== Arabidopsis thaliana RPL34 Large ribosomal subunit protein bL34c ==

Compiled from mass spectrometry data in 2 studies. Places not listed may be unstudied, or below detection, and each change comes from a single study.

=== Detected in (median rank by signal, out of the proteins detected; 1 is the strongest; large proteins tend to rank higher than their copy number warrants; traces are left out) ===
- whole plant [rank 2500 of 7700 (2 studies, 1700 to 3300)]

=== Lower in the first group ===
- nitrogen starvation vs control with nitrogen [Arabidopsis thaliana Col-0 plants]: 1.9× (n=4)
- nitrogen starvation vs control with nitrogen, in atg5 knockout [Arabidopsis thaliana plants]: 2.1× (n=4)
- nitrogen starvation vs control with nitrogen, in atg7 knockout [Arabidopsis thaliana plants]: 3.1× (n=4)
- nitrogen starvation vs control with nitrogen, in atg8 nine-gene mutant [Arabidopsis thaliana plants]: 2.3× (n=4)